Title: Drosophila melanogaster transketolase (Tkt) [Q9VHN7]

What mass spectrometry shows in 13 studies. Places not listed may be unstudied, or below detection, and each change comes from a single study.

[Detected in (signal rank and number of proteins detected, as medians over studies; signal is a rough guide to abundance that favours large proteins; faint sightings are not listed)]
male accessory gland	rank 7 of 1500 (1 study)
testis	rank 94 of 5700 (1 study)
head	rank 140 of 5100 (2 studies, 110 to 170)
embryo	rank 79 of 1600 (1 study)
S2 cells (Drosophila melanogaster with Cricket paralysis virus)	rank 77 of 1400 (1 study)
flight muscle	rank 110 of 2200 (1 study)
S2 cells	rank 84 of 1400 (1 study)
female reproductive tract	rank 190 of 1700 (1 study)
midgut	rank 220 of 1900 (2 studies, 110 to 330)

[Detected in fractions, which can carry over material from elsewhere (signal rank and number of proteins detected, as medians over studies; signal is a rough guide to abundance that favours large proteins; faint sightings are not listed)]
L2-4 cells, cytoplasm	rank 160 of 3300 (1 study)
brain, mitochondria	rank 170 of 2000 (1 study)
L2-4 cells, membranes	rank 250 of 3900 (1 study)
L2-4 cells, soluble nuclear extract	rank 320 of 3800 (1 study)
L2-4 cells, chromatin	rank 330 of 3400 (1 study)
Kc167 cells, nucleus	rank 640 of 3600 (1 study)

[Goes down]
POLγ exonuclease-deficient mtDNA mutator vs tamas wild-type control [fat body of third instar Drosophila melanogaster larvae]: 2x (n=4)
POLγ exonuclease-deficient mtDNA mutator vs tamas wild-type control [whole third instar Drosophila melanogaster larvae]: 1.6x (n=4)